## Bos taurus CLTA Clathrin light chain A [P04973]

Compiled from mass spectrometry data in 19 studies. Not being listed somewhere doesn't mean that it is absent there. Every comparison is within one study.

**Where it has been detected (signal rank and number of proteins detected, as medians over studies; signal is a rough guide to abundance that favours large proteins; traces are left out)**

* granulosa cells: #79 of 4100 (1 study)
* testis: #260 of 4400 (1 study)
* endometrial epithelial cells: #180 of 1700 (1 study)
* corpus luteum: #500 of 1700 (1 study)
* myoblasts: #900 of 4800 (1 study)
* 4-6 cell embryo: #540 of 1600 (1 study)
* MDBK cells: #830 of 3100 (1 study)
* MDBK cells (Bos taurus with Caprine alphaherpesvirus 1): #830 of 3100 (1 study)
* oocytes: #440 of 840 (1 study)
* 8-12 cell embryo: #620 of 1600 (1 study)
* anterior pituitary: #1000 of 3800 (1 study)
* cerebral cortex: #580 of 1200 (1 study)
* cumulus cells: #850 of 2100 (1 study)
* blastocyst: #860 of 2200 (2 studies, 470 to 1200)
* milk somatic cells: #870 of 1500 (1 study)
* arcuate nucleus: #1600 of 4300 (1 study)
* kidney: #1900 of 5200 (1 study)
* embryo: #1200 of 1700 (1 study)
* rumen epithelium: #1700 of 3000 (1 study)

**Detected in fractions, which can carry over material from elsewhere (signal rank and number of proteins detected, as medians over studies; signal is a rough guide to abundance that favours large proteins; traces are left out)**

* uterine fluid, extracellular vesicles: #340 of 2100 (1 study)
* rod outer segments, membranes: #440 of 2900 (1 study)